Aminopropyl transferase (OsSPDS2) in Oryza sativa [Q7XAP2]

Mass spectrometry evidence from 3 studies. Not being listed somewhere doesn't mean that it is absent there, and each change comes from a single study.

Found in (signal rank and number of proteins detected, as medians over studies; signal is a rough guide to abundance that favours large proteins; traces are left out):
* seedling: no. 1500 of 4200 (1 study)
* shoot (Oryza sativa with Rhizoctonia solani): no. 1700 of 4300 (1 study)
* shoot: no. 1800 of 4300 (1 study)
* leaf: no. 4600 of 10000 (1 study)